Short-chain acyl-CoAs in zebrafish larvae treated with CID661578 versus DMSO

CID661578 is a beta-cell regeneration-promoting compound that targets the kinase MNK2, a regulator of translation initiation. Unexpectedly, it blocks MNK2 from binding eIF4G yet increases protein synthesis. Larvae were exposed to 10 µM compound or DMSO from 4 to 5 days post-fertilization. Short-chain acyl-CoA species were then measured in methanol extracts of pooled whole larvae by positive-mode HILIC LC-MS.

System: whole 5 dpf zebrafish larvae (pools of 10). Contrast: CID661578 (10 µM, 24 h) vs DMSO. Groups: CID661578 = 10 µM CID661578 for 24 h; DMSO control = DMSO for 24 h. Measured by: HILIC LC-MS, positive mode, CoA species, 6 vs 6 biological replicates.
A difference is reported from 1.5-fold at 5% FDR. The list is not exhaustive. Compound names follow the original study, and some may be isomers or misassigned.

Of 6 compounds compared, 3 were higher and none lower in “CID661578” than in “DMSO control”.

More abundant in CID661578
Isovaleryl-CoA  3.9-fold, 6/6 agree
Isobutyryl-CoA  2.9-fold, 6/6 agree
Propionyl-CoA  2.1-fold, 6/6 agree

Isovaleryl-, isobutyryl- and propionyl-CoA were higher with treatment. These are intermediates in the breakdown of leucine, valine and isoleucine, which is consistent with altered branched-chain amino acid catabolism, although accumulation could also reflect reduced downstream use. Only six CoA species were measured, so the panel is narrow.